## TG 15:0_36:3

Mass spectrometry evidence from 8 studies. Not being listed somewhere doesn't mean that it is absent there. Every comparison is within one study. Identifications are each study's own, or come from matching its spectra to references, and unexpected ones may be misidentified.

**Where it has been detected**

- blood plasma (Homo sapiens); 3 studies
- blood serum (Homo sapiens); 1 study
- umbilical cord blood plasma (Homo sapiens); 1 study
- MCF-7 cells (Homo sapiens); 1 study
- T-47D cells (Homo sapiens); 1 study
- A549 cells (Homo sapiens); 1 study

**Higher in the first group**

- TLR2 ligand (48 h) vs no ligand, both preloaded with acetylated LDL, in bone marrow-derived macrophages from male C57BL/6J mice: 2x (n=4)
- TLR3 ligand (48 h) vs no ligand, both preloaded with acetylated LDL, in bone marrow-derived macrophages from male C57BL/6J mice: 3.9x (n=4)
- TLR4 ligand (48 h) vs no ligand, both preloaded with acetylated LDL, in bone marrow-derived macrophages from male C57BL/6J mice: 8.6x (n=4)
- TLR7 ligand (48 h) vs no ligand, both preloaded with acetylated LDL, in bone marrow-derived macrophages from male C57BL/6J mice: 8.4x (n=4)
- TLR9 ligand (48 h) vs no ligand, both preloaded with acetylated LDL, in bone marrow-derived macrophages from male C57BL/6J mice: 2.7x (n=4)
- giredestrant (1 nM, 7 days) vs DMSO, in human MCF-7 breast cancer cells: 2.1x (n=4)
- palbociclib (200 nM, 7 days) vs DMSO, in human MCF-7 breast cancer cells: 1.5x (n=4)
- giredestrant plus palbociclib (7 days) vs DMSO, in human MCF-7 breast cancer cells: 4.7x (n=4)